Solanum lycopersicum thioredoxin-dependent peroxiredoxin (2-CP1)

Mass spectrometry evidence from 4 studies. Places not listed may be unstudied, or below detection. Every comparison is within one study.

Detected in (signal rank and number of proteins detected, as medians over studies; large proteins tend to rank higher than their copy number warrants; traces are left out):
leaf | no. 290 of 2100 (1 study)
stamen | no. 950 of 2100 (1 study)

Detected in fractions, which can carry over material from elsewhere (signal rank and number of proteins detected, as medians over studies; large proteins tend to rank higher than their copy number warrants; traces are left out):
phloem exudate | no. 170 of 1900 (1 study)
leaf, apoplast | no. 110 of 520 (1 study)